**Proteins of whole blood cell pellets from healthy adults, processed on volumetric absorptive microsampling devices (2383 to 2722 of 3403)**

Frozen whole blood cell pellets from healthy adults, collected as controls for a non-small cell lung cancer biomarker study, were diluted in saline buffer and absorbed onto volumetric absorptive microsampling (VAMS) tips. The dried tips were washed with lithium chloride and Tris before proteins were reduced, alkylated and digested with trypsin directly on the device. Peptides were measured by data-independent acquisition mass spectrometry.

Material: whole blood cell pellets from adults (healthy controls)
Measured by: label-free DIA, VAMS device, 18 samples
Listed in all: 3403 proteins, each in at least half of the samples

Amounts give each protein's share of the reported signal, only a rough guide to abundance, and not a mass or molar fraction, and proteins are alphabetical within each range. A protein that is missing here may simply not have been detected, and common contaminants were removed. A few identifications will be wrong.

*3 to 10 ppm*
{"gene": "AAK1", "description": "AP2-associated protein kinase 1"}
{"gene": "ABCD3", "description": "ATP-binding cassette sub-family D member 3"}
{"gene": "ABHD17A", "description": "Alpha/beta hydrolase domain-containing protein 17A"}
{"gene": "ACAD9", "description": "Complex I assembly factor ACAD9, mitochondrial"}
{"gene": "ACAP1", "description": "Arf-GAP with coiled-coil, ANK repeat and PH domain-containing protein 1"}
{"gene": "ACAT1", "description": "Acetyl-CoA acetyltransferase, mitochondrial"}
{"gene": "ACOT9", "description": "Acyl-coenzyme A thioesterase 9, mitochondrial"}
{"gene": "ADAM8", "description": "Disintegrin and metalloproteinase domain-containing protein 8"}
{"gene": "ADAM9", "description": "Disintegrin and metalloproteinase domain-containing protein 9"}
{"gene": "ADCY6", "description": "Adenylate cyclase type 6"}
{"gene": "ADGRG3", "description": "Adhesion G protein-coupled receptor G3"}
{"gene": "ADSS2", "description": "Adenylosuccinate synthetase isozyme 2"}
{"gene": "AGPAT1", "description": "1-acyl-sn-glycerol-3-phosphate acyltransferase alpha"}
{"gene": "AGPAT4", "description": "1-acyl-sn-glycerol-3-phosphate acyltransferase delta"}
{"gene": "AHNAK", "description": "Neuroblast differentiation-associated protein AHNAK"}
{"gene": "AIFM1", "description": "Apoptosis-inducing factor 1, mitochondrial"}
{"gene": "AIMP1", "description": "Aminoacyl tRNA synthase complex-interacting multifunctional protein 1"}
{"gene": "ALDH2", "description": "Aldehyde dehydrogenase, mitochondrial"}
{"gene": "ALDH3A2", "description": "Aldehyde dehydrogenase family 3 member A2"}
{"gene": "ALDH4A1", "description": "Delta-1-pyrroline-5-carboxylate dehydrogenase, mitochondrial"}
{"gene": "ALDH6A1", "description": "Methylmalonate-semialdehyde/malonate-semialdehyde dehydrogenase [acylating], mitochondrial"}
{"gene": "ALG9", "description": "Alpha-1,2-mannosyltransferase ALG9"}
{"gene": "ALOX15", "description": "Polyunsaturated fatty acid lipoxygenase ALOX15"}
{"gene": "ANKRD44", "description": "Serine/threonine-protein phosphatase 6 regulatory ankyrin repeat subunit B"}
{"gene": "ANXA2", "description": "Annexin A2"}
{"gene": "ANXA6", "description": "Annexin A6"}
{"gene": "AP3M1", "description": "AP-3 complex subunit mu-1"}
{"gene": "AP4M1", "description": "AP-4 complex subunit mu-1"}
{"gene": "APOO", "description": "MICOS complex subunit MIC26"}
{"gene": "APOOL", "description": "MICOS complex subunit MIC27"}
{"gene": "ARHGAP23", "description": "Rho GTPase-activating protein 23"}
{"gene": "ASCC3", "description": "Activating signal cointegrator 1 complex subunit 3"}
{"gene": "ATG14", "description": "Beclin 1-associated autophagy-related key regulator"}
{"gene": "ATP13A1", "description": "Endoplasmic reticulum transmembrane helix translocase"}
{"gene": "AVEN", "description": "Cell death regulator Aven"}
{"gene": "BLTP3A", "description": "Bridge-like lipid transfer protein family member 3A"}
{"gene": "BNIP3L", "description": "BCL2/adenovirus E1B 19 kDa protein-interacting protein 3-like"}
{"gene": "BTN2A1", "description": "Butyrophilin subfamily 2 member A1"}
{"gene": "BUB3", "description": "Mitotic checkpoint protein BUB3"}
{"gene": "C8A", "description": "Complement component C8 alpha chain"}
{"gene": "CALD1", "description": "Caldesmon"}
{"gene": "CASP1", "description": "Caspase-1"}
{"gene": "CCDC47", "description": "PAT complex subunit CCDC47"}
{"gene": "CCZ1B/CCZ1", "description": "Vacuolar fusion protein CCZ1 homolog B"}
{"gene": "CD2AP", "description": "CD2-associated protein"}
{"gene": "CD37", "description": "Leukocyte antigen CD37"}
{"gene": "CD48", "description": "CD48 antigen"}
{"gene": "CD68", "description": "Macrosialin"}
{"gene": "CD69", "description": "Early activation antigen CD69"}
{"gene": "CDC23", "description": "Cell division cycle protein 23 homolog"}
{"gene": "CDK5", "description": "Cyclin-dependent kinase 5"}
{"gene": "CEMIP2", "description": "Cell surface hyaluronidase CEMIP2"}
{"gene": "CFHR5", "description": "Complement factor H-related protein 5"}
{"gene": "CFI", "description": "Complement factor I"}
{"gene": "CFP", "description": "Properdin"}
{"gene": "CHP1", "description": "Calcineurin B homologous protein 1"}
{"gene": "CHUK", "description": "Inhibitor of nuclear factor kappa-B kinase subunit alpha"}
{"gene": "CIAO1", "description": "Probable cytosolic iron-sulfur protein assembly protein CIAO1"}
{"gene": "CIP2A", "description": "Protein CIP2A"}
{"gene": "CLCN7", "description": "H(+)/Cl(-) exchange transporter 7"}
{"gene": "CLEC12A", "description": "C-type lectin domain family 12 member A"}
{"gene": "CLN6", "description": "Ceroid-lipofuscinosis neuronal protein 6"}
{"gene": "CLTB", "description": "Clathrin light chain B"}
{"gene": "CNEP1R1", "description": "Nuclear envelope phosphatase-regulatory subunit 1"}
{"gene": "COPZ1", "description": "Coatomer subunit zeta-1"}
{"gene": "CPN2", "description": "Carboxypeptidase N subunit 2"}
{"gene": "CPPED1", "description": "Serine/threonine-protein phosphatase CPPED1"}
{"gene": "CPVL", "description": "Probable serine carboxypeptidase CPVL"}
{"gene": "CRELD1", "description": "Protein disulfide isomerase CRELD1"}
{"gene": "CRYZ", "description": "Quinone oxidoreductase"}
{"gene": "CRYZL1", "description": "Quinone oxidoreductase-like protein 1"}
{"gene": "CSK", "description": "Tyrosine-protein kinase CSK"}
{"gene": "CSRP1", "description": "Cysteine and glycine-rich protein 1"}
{"gene": "CTSA", "description": "Lysosomal protective protein"}
{"gene": "CTSD", "description": "Cathepsin D"}
{"gene": "CXCR1", "description": "C-X-C chemokine receptor type 1"}
{"gene": "CYP20A1", "description": "Cytochrome P450 20A1"}
{"gene": "DARS2", "description": "Aspartate--tRNA ligase, mitochondrial"}
{"gene": "DCAKD", "description": "Dephospho-CoA kinase domain-containing protein"}
{"gene": "DDX19A", "description": "ATP-dependent RNA helicase DDX19A"}
{"gene": "DDX39A/DDX39B", "description": "ATP-dependent RNA helicase DDX39A"}
{"gene": "DDX5", "description": "Probable ATP-dependent RNA helicase DDX5"}
{"gene": "DEK", "description": "Protein DEK"}
{"gene": "DENND1A", "description": "DENN domain-containing protein 1A"}
{"gene": "DENND3", "description": "DENN domain-containing protein 3"}
{"gene": "DIP2B", "description": "Disco-interacting protein 2 homolog B"}
{"gene": "DMXL1", "description": "DmX-like protein 1"}
{"gene": "DOK1", "description": "Docking protein 1"}
{"gene": "DOK2", "description": "Docking protein 2"}
{"gene": "DOLPP1", "description": "Dolichyldiphosphatase 1"}
{"gene": "DPY19L1", "description": "Protein C-mannosyl-transferase DPY19L1"}
{"gene": "ECHS1", "description": "Enoyl-CoA hydratase, mitochondrial"}
{"gene": "ECI1", "description": "Enoyl-CoA delta isomerase 1, mitochondrial"}
{"gene": "EIF3D", "description": "Eukaryotic translation initiation factor 3 subunit D"}
{"gene": "ELMO1", "description": "Engulfment and cell motility protein 1"}
{"gene": "EMC4", "description": "ER membrane protein complex subunit 4"}
{"gene": "EMC7", "description": "Endoplasmic reticulum membrane protein complex subunit 7"}
{"gene": "EML4", "description": "Echinoderm microtubule-associated protein-like 4"}
{"gene": "ENG", "description": "Endoglin"}
{"gene": "EPHB4", "description": "Ephrin type-B receptor 4"}
{"gene": "EPHX2", "description": "Bifunctional epoxide hydrolase 2"}
{"gene": "ERMP1", "description": "Endoplasmic reticulum metallopeptidase 1"}
{"gene": "F2RL3", "description": "Proteinase-activated receptor 4"}
{"gene": "FAM120B", "description": "Constitutive coactivator of peroxisome proliferator-activated receptor gamma"}
{"gene": "FAM174A", "description": "Membrane protein FAM174A"}
{"gene": "FGFR1OP2", "description": "FGFR1 oncogene partner 2"}
{"gene": "FKBPL", "description": "FK506-binding protein-like"}
{"gene": "FYB1", "description": "FYN-binding protein 1"}
{"gene": "FYN", "description": "Tyrosine-protein kinase Fyn"}
{"gene": "GET1", "description": "Guided entry of tail-anchored proteins factor 1"}
{"gene": "GGCT", "description": "Gamma-glutamylcyclotransferase"}
{"gene": "GHITM", "description": "Growth hormone-inducible transmembrane protein"}
{"gene": "GLG1", "description": "Golgi apparatus protein 1"}
{"gene": "GOT2", "description": "Aspartate aminotransferase, mitochondrial"}
{"gene": "GP6", "description": "Platelet glycoprotein VI"}
{"gene": "GPAA1", "description": "GPI-anchor transamidase component GPAA1"}
{"gene": "GRAMD4", "description": "GRAM domain-containing protein 4"}
{"gene": "GSK3A", "description": "Glycogen synthase kinase-3 alpha"}
{"gene": "GSPT2", "description": "Eukaryotic peptide chain release factor GTP-binding subunit ERF3B"}
{"gene": "GSTM2", "description": "Glutathione S-transferase Mu 2"}
{"gene": "GUSB", "description": "Beta-glucuronidase"}
{"gene": "HARS1", "description": "Histidine--tRNA ligase, cytoplasmic"}
{"gene": "HLA-DRA", "description": "HLA class II histocompatibility antigen, DR alpha chain"}
{"gene": "HLA-DRB1", "description": "HLA class II histocompatibility antigen, DRB1 beta chain"}
{"gene": "HLA-F", "description": "HLA class I histocompatibility antigen, alpha chain F"}
{"gene": "HNRNPA1", "description": "Heterogeneous nuclear ribonucleoprotein A1"}
{"gene": "HNRNPH2", "description": "Heterogeneous nuclear ribonucleoprotein H2"}
{"gene": "HNRNPUL2", "description": "Heterogeneous nuclear ribonucleoprotein U-like protein 2"}
{"gene": "HSDL1", "description": "Inactive hydroxysteroid dehydrogenase-like protein 1"}
{"gene": "HSPA2", "description": "Heat shock-related 70 kDa protein 2"}
{"gene": "IARS2", "description": "Isoleucine--tRNA ligase, mitochondrial"}
{"gene": "IGF2BP2", "description": "Insulin-like growth factor 2 mRNA-binding protein 2"}
{"gene": "IGFALS", "description": "Insulin-like growth factor-binding protein complex acid labile subunit"}
{"gene": "IGHV3-9/IGHV3-43D", "description": "Immunoglobulin heavy variable 3-9"}
{"gene": "IGLV3-21", "description": "Immunoglobulin lambda variable 3-21"}
{"gene": "ILF2", "description": "Interleukin enhancer-binding factor 2"}
{"gene": "ILF3", "description": "Interleukin enhancer-binding factor 3"}
{"gene": "ISG15", "description": "Ubiquitin-like protein ISG15"}
{"gene": "ITGAV", "description": "Integrin alpha-V"}
{"gene": "ITGAX", "description": "Integrin alpha-X"}
{"gene": "ITIH3", "description": "Inter-alpha-trypsin inhibitor heavy chain H3"}
{"gene": "JAGN1", "description": "Protein jagunal homolog 1"}
{"gene": "JOSD1", "description": "Josephin-1"}
{"gene": "JUP", "description": "Junction plakoglobin"}
{"gene": "KALRN", "description": "Kalirin"}
{"gene": "KIAA2013", "description": "Uncharacterized protein KIAA2013"}
{"gene": "LACTB", "description": "Serine beta-lactamase-like protein LACTB, mitochondrial"}
{"gene": "LCAT", "description": "Phosphatidylcholine-sterol acyltransferase"}
{"gene": "LETM1", "description": "Mitochondrial proton/calcium exchanger protein"}
{"gene": "LGALSL", "description": "Galectin-related protein"}
{"gene": "LHX4", "description": "LIM/homeobox protein Lhx4"}
{"gene": "LIMD2", "description": "LIM domain-containing protein 2"}
{"gene": "LMNB1", "description": "Lamin-B1"}
{"gene": "LRCH4", "description": "Leucine-rich repeat and calponin homology domain-containing protein 4"}
{"gene": "LRG1", "description": "Leucine-rich alpha-2-glycoprotein"}
{"gene": "LRPPRC", "description": "Leucine-rich PPR motif-containing protein, mitochondrial"}
{"gene": "LRSAM1", "description": "E3 ubiquitin-protein ligase LRSAM1"}
{"gene": "LST1", "description": "Leukocyte-specific transcript 1 protein"}
{"gene": "MACF1", "description": "Microtubule-actin cross-linking factor 1, isoforms 1/2/3/4/5"}
{"gene": "MAP3K5", "description": "Mitogen-activated protein kinase kinase kinase 5"}
{"gene": "MAP4K5", "description": "Mitogen-activated protein kinase kinase kinase kinase 5"}
{"gene": "MAPK14", "description": "Mitogen-activated protein kinase 14"}
{"gene": "MAPKAPK3", "description": "MAP kinase-activated protein kinase 3"}
{"gene": "MARCKSL1", "description": "MARCKS-related protein"}
{"gene": "MARK2", "description": "Serine/threonine-protein kinase MARK2"}
{"gene": "MASP1", "description": "Mannan-binding lectin serine protease 1"}
{"gene": "MASP2", "description": "Mannan-binding lectin serine protease 2"}
{"gene": "MFF", "description": "Mitochondrial fission factor"}
{"gene": "MGAT2", "description": "Alpha-1,6-mannosyl-glycoprotein 2-beta-N-acetylglucosaminyltransferase"}
{"gene": "MGAT3", "description": "Beta-1,4-mannosyl-glycoprotein 4-beta-N-acetylglucosaminyltransferase"}
{"gene": "MICU1", "description": "Calcium uptake protein 1, mitochondrial"}
{"gene": "MOSPD2", "description": "Motile sperm domain-containing protein 2"}
{"gene": "MPRIP", "description": "Myosin phosphatase Rho-interacting protein"}
{"gene": "MROH1", "description": "Maestro heat-like repeat-containing protein family member 1"}
{"gene": "MTHFS", "description": "5-formyltetrahydrofolate cyclo-ligase"}
{"gene": "MTX1", "description": "Metaxin-1"}
{"gene": "MYCBP", "description": "c-Myc-binding protein"}
{"gene": "MYCBP2", "description": "E3 ubiquitin-protein ligase MYCBP2"}
{"gene": "MYO5A", "description": "Unconventional myosin-Va"}
{"gene": "NAA20", "description": "N-alpha-acetyltransferase 20"}
{"gene": "NADK2", "description": "NAD kinase 2, mitochondrial"}
{"gene": "NDUFA12", "description": "NADH dehydrogenase [ubiquinone] 1 alpha subcomplex subunit 12"}
{"gene": "NDUFAB1", "description": "Acyl carrier protein, mitochondrial"}
{"gene": "NDUFS1", "description": "NADH-ubiquinone oxidoreductase 75 kDa subunit, mitochondrial"}
{"gene": "NECAP2", "description": "Adaptin ear-binding coat-associated protein 2"}
{"gene": "NLRC4", "description": "NLR family CARD domain-containing protein 4"}
{"gene": "NME7", "description": "Nucleoside diphosphate kinase homolog 7"}
{"gene": "NSDHL", "description": "Sterol-4-alpha-carboxylate 3-dehydrogenase, decarboxylating"}
{"gene": "NUMA1", "description": "Nuclear mitotic apparatus protein 1"}
{"gene": "OSBP", "description": "Oxysterol-binding protein 1"}
{"gene": "OXCT1", "description": "Succinyl-CoA:3-ketoacid coenzyme A transferase 1, mitochondrial"}
{"gene": "PAAF1", "description": "Proteasomal ATPase-associated factor 1"}
{"gene": "PACS1", "description": "Phosphofurin acidic cluster sorting protein 1"}
{"gene": "PACSIN2", "description": "Protein kinase C and casein kinase substrate in neurons protein 2"}
{"gene": "PANX1", "description": "Pannexin-1"}
{"gene": "PCK2", "description": "Phosphoenolpyruvate carboxykinase [GTP], mitochondrial"}
{"gene": "PCSK6", "description": "Proprotein convertase subtilisin/kexin type 6"}
{"gene": "PDLIM5", "description": "PDZ and LIM domain protein 5"}
{"gene": "PGLYRP2", "description": "N-acetylmuramoyl-L-alanine amidase"}
{"gene": "PIGS", "description": "GPI-anchor transamidase component PIGS"}
{"gene": "PLCB3", "description": "1-phosphatidylinositol 4,5-bisphosphate phosphodiesterase beta-3"}
{"gene": "PLCG2", "description": "1-phosphatidylinositol 4,5-bisphosphate phosphodiesterase gamma-2"}
{"gene": "PLEKHO2", "description": "Pleckstrin homology domain-containing family O member 2"}
{"gene": "PLXDC2", "description": "Plexin domain-containing protein 2"}
{"gene": "PMPCB", "description": "Mitochondrial-processing peptidase subunit beta"}
{"gene": "POFUT1", "description": "GDP-fucose protein O-fucosyltransferase 1"}
{"gene": "POMGNT2", "description": "Protein O-linked-mannose beta-1,4-N-acetylglucosaminyltransferase 2"}
{"gene": "PON2", "description": "Serum paraoxonase/arylesterase 2"}
{"gene": "PPIAL4A", "description": "Peptidyl-prolyl cis-trans isomerase A-like 4A"}
{"gene": "PRKAR1B", "description": "cAMP-dependent protein kinase type I-beta regulatory subunit"}
{"gene": "PRKCQ", "description": "Protein kinase C theta type"}
{"gene": "PRMT1", "description": "Protein arginine N-methyltransferase 1"}
{"gene": "PSMB8", "description": "Proteasome subunit beta type-8"}
{"gene": "PSMG3", "description": "Proteasome assembly chaperone 3"}
{"gene": "PTP4A2", "description": "Protein tyrosine phosphatase type IVA 2"}
{"gene": "PTPN6", "description": "Tyrosine-protein phosphatase non-receptor type 6"}
{"gene": "PTRH2", "description": "Peptidyl-tRNA hydrolase 2, mitochondrial"}
{"gene": "PTX3", "description": "Pentraxin-related protein PTX3"}
{"gene": "PVR", "description": "Poliovirus receptor"}
{"gene": "PWP1", "description": "Periodic tryptophan protein 1 homolog"}
{"gene": "RAB12", "description": "Ras-related protein Rab-12"}
{"gene": "RAB30", "description": "Ras-related protein Rab-30"}
{"gene": "RAB37", "description": "Ras-related protein Rab-37"}
{"gene": "RABEP1", "description": "Rab GTPase-binding effector protein 1"}
{"gene": "RAD23B", "description": "UV excision repair protein RAD23 homolog B"}
{"gene": "RALBP1", "description": "RalA-binding protein 1"}
{"gene": "RALY", "description": "RNA-binding protein Raly"}
{"gene": "RARRES2", "description": "Retinoic acid receptor responder protein 2"}
{"gene": "RASA1", "description": "Ras GTPase-activating protein 1"}
{"gene": "RASAL3", "description": "RAS protein activator like-3"}
{"gene": "REEP4", "description": "Receptor expression-enhancing protein 4"}
{"gene": "RELCH", "description": "RAB11-binding protein RELCH"}
{"gene": "RFFL", "description": "E3 ubiquitin-protein ligase rififylin"}
{"gene": "RGS10", "description": "Regulator of G-protein signaling 10"}
{"gene": "RHOF", "description": "Rho-related GTP-binding protein RhoF"}
{"gene": "RINT1", "description": "RAD50-interacting protein 1"}
{"gene": "RIPOR3", "description": "RIPOR family member 3"}
{"gene": "RNASEL", "description": "2-5A-dependent ribonuclease"}
{"gene": "RNF121", "description": "E3 ubiquitin ligase RNF121"}
{"gene": "RNF126", "description": "E3 ubiquitin-protein ligase RNF126"}
{"gene": "RNF31", "description": "E3 ubiquitin-protein ligase RNF31"}
{"gene": "RPS29", "description": "Small ribosomal subunit protein uS14"}
{"gene": "RRAGA", "description": "Ras-related GTP-binding protein A"}
{"gene": "RSPRY1", "description": "RING finger and SPRY domain-containing protein 1"}
{"gene": "S100P", "description": "Protein S100-P"}
{"gene": "SCARB2", "description": "Lysosome membrane protein 2"}
{"gene": "SCP2", "description": "Sterol carrier protein 2"}
{"gene": "SCRN1", "description": "Secernin-1"}
{"gene": "SDCBP", "description": "Syntenin-1"}
{"gene": "SDF2L1", "description": "Stromal cell-derived factor 2-like protein 1"}
{"gene": "SDSL", "description": "Serine dehydratase-like"}
{"gene": "SEC23A", "description": "Protein transport protein Sec23A"}
{"gene": "SEC24C", "description": "Protein transport protein Sec24C"}
{"gene": "SEC63", "description": "Translocation protein SEC63 homolog"}
{"gene": "SEPSECS", "description": "O-phosphoseryl-tRNA(Sec) selenium transferase"}
{"gene": "SERINC1", "description": "Serine incorporator 1"}
{"gene": "SH2D3C", "description": "SH2 domain-containing protein 3C"}
{"gene": "SH3BGRL", "description": "Adapter SH3BGRL"}
{"gene": "SH3GL1", "description": "Endophilin-A2"}
{"gene": "SHBG", "description": "Sex hormone-binding globulin"}
{"gene": "SHC1", "description": "SHC-transforming protein 1"}
{"gene": "SIGMAR1", "description": "Sigma non-opioid intracellular receptor 1"}
{"gene": "SKAP2", "description": "Src kinase-associated phosphoprotein 2"}
{"gene": "SLC15A4", "description": "Solute carrier family 15 member 4"}
{"gene": "SLC16A10", "description": "Monocarboxylate transporter 10"}
{"gene": "SLC27A3", "description": "Long-chain fatty acid transport protein 3"}
{"gene": "SLC7A5", "description": "Large neutral amino acids transporter small subunit 1"}
{"gene": "SLC9A9", "description": "Sodium/hydrogen exchanger 9"}
{"gene": "SMIM24", "description": "Small integral membrane protein 24"}
{"gene": "SMTN", "description": "Smoothelin"}
{"gene": "SMYD3", "description": "Histone-lysine N-methyltransferase SMYD3"}
{"gene": "SMYD5", "description": "Protein-lysine N-trimethyltransferase SMYD5"}
{"gene": "SNF8", "description": "Vacuolar-sorting protein SNF8"}
{"gene": "SNRPB/SNRPN", "description": "Small nuclear ribonucleoprotein-associated proteins B and B'"}
{"gene": "SNRPD2", "description": "Small nuclear ribonucleoprotein Sm D2"}
{"gene": "SNTB1", "description": "Beta-1-syntrophin"}
{"gene": "SNX15", "description": "Sorting nexin-15"}
{"gene": "SNX8", "description": "Sorting nexin-8"}
{"gene": "SORL1", "description": "Sortilin-related receptor"}
{"gene": "SORT1", "description": "Sortilin"}
{"gene": "SOX6", "description": "Transcription factor SOX-6"}
{"gene": "SPTBN1", "description": "Spectrin beta chain, non-erythrocytic 1"}
{"gene": "SPTLC2", "description": "Serine palmitoyltransferase 2"}
{"gene": "SRP14", "description": "Signal recognition particle 14 kDa protein"}
{"gene": "SRP72", "description": "Signal recognition particle subunit SRP72"}
{"gene": "SRP9", "description": "Signal recognition particle 9 kDa protein"}
{"gene": "SRPRA", "description": "Signal recognition particle receptor subunit alpha"}
{"gene": "SRRT", "description": "Serrate RNA effector molecule homolog"}
{"gene": "SRSF2", "description": "Serine/arginine-rich splicing factor 2"}
{"gene": "SSB", "description": "Lupus La protein"}
{"gene": "ST3GAL6", "description": "Type 2 lactosamine alpha-2,3-sialyltransferase"}
{"gene": "STAT1", "description": "Signal transducer and activator of transcription 1-alpha/beta"}
{"gene": "STK26/STK24", "description": "Serine/threonine-protein kinase 26"}
{"gene": "STK39", "description": "STE20/SPS1-related proline-alanine-rich protein kinase"}
{"gene": "STRAP", "description": "Serine-threonine kinase receptor-associated protein"}
{"gene": "STRN3", "description": "Striatin-3"}
{"gene": "SUCLG2", "description": "Succinate--CoA ligase [GDP-forming] subunit beta, mitochondrial"}
{"gene": "SUGT1", "description": "Protein SGT1 homolog"}
{"gene": "SULT1A3/SULT1A4", "description": "Sulfotransferase 1A3"}
{"gene": "SUMF1", "description": "Formylglycine-generating enzyme"}
{"gene": "SUSD1", "description": "Sushi domain-containing protein 1"}
{"gene": "SWAP70", "description": "Switch-associated protein 70"}
{"gene": "SYNCRIP", "description": "Heterogeneous nuclear ribonucleoprotein Q"}
{"gene": "TAB1", "description": "TGF-beta-activated kinase 1 and MAP3K7-binding protein 1"}
{"gene": "TBC1D10C", "description": "Carabin"}
{"gene": "TC2N", "description": "Tandem C2 domains nuclear protein"}
{"gene": "TGOLN2", "description": "Trans-Golgi network integral membrane protein 2"}
{"gene": "THEMIS2", "description": "Protein THEMIS2"}
{"gene": "THTPA", "description": "Thiamine-triphosphatase"}
{"gene": "TMEM256", "description": "Transmembrane protein 256"}
{"gene": "TMEM41B", "description": "Transmembrane protein 41B"}
{"gene": "TMEM9", "description": "Proton-transporting V-type ATPase complex assembly regulator TMEM9"}
{"gene": "TMEM94", "description": "Transmembrane protein 94"}
{"gene": "TOMM20", "description": "Mitochondrial import receptor subunit TOM20 homolog"}
{"gene": "TONSL", "description": "Tonsoku-like protein"}
{"gene": "TPRG1L", "description": "Tumor protein p63-regulated gene 1-like protein"}
{"gene": "TRAM1", "description": "Translocating chain-associated membrane protein 1"}
{"gene": "TRAPPC10", "description": "Trafficking protein particle complex subunit 10"}
{"gene": "TRAPPC6B", "description": "Trafficking protein particle complex subunit 6B"}
{"gene": "TRPC6", "description": "Short transient receptor potential channel 6"}
{"gene": "TSPAN15", "description": "Tetraspanin-15"}
{"gene": "TTC27", "description": "Tetratricopeptide repeat protein 27"}
{"gene": "TTYH3", "description": "Protein tweety homolog 3"}
{"gene": "TVP23B", "description": "Golgi apparatus membrane protein TVP23 homolog B"}
{"gene": "UBA7", "description": "Ubiquitin-like modifier-activating enzyme 7"}
{"gene": "UBAC2", "description": "Ubiquitin-associated domain-containing protein 2"}
{"gene": "UBR2", "description": "E3 ubiquitin-protein ligase UBR2"}
{"gene": "USP12", "description": "Ubiquitin carboxyl-terminal hydrolase 12"}
{"gene": "USP4", "description": "Ubiquitin carboxyl-terminal hydrolase 4"}
{"gene": "UTRN", "description": "Utrophin"}
{"gene": "VAMP5", "description": "Vesicle-associated membrane protein 5"}
{"gene": "VIPAS39", "description": "Spermatogenesis-defective protein 39 homolog"}
{"gene": "VPS11", "description": "Vacuolar protein sorting-associated protein 11 homolog"}
{"gene": "VPS16", "description": "Vacuolar protein sorting-associated protein 16 homolog"}
{"gene": "VPS26C", "description": "Vacuolar protein sorting-associated protein 26C"}
{"gene": "VPS37C", "description": "Vacuolar protein sorting-associated protein 37C"}
{"gene": "WASHC4", "description": "WASH complex subunit 4"}
{"gene": "WASHC5", "description": "WASH complex subunit 5"}
{"gene": "ZBTB8OS", "description": "Protein archease"}
{"gene": "ZNF185", "description": "Zinc finger protein 185"}